## APZ42_032268, Complex I-49kD in Daphnia magna

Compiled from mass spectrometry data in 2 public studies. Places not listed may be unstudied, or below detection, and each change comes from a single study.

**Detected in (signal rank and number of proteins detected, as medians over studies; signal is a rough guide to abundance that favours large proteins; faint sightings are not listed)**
  whole organism; #510 of 2300 (1 study)
  whole body; #840 of 4400 (1 study)
  gut; #1200 of 5000 (1 study)